**mef1 (Elongation factor G, mitochondrial) in Schizosaccharomyces pombe**

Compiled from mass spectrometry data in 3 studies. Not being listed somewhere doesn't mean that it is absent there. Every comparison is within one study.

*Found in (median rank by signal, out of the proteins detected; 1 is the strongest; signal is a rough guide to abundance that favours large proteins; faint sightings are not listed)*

cultured cells  no. 1200 of 2400 (3 studies, 830 to 1600)

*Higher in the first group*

thiamine (4 h, slp1 repression) vs 0 h — fission yeast p41-nmt1:slp1 cells grown in EMM — 1.6x (n=4)
thiamine (5 h, slp1 repression) vs 0 h — fission yeast p41-nmt1:slp1 cells grown in EMM — 1.6x (n=4)
thiamine (6 h, slp1 repression) vs 0 h — fission yeast p41-nmt1:slp1 cells grown in EMM — 1.7x (n=4)